== fbaA (Probable fructose-bisphosphate aldolase) in Bacillus subtilis ==

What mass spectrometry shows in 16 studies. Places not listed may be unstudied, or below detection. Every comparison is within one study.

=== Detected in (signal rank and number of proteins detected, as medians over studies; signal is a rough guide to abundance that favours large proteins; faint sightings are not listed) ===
• spores and germinating cells; rank 12 of 1500 (1 study)
• pellicle biofilm; rank 26 of 2500 (1 study)
• spores; rank 33 of 1500 (2 studies, 20 to 46)
• cultured cells; rank 41 of 1600 (9 studies, middle half 16 to 49)

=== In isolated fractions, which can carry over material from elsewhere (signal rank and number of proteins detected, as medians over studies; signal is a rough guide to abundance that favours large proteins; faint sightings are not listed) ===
• cultured cells, culture medium; rank 4 of 1300 (1 study)
• cultured cells, soluble fraction; rank 5 of 1700 (1 study)
• cultured cells, cytosol; rank 34 of 930 (2 studies, 17 to 50)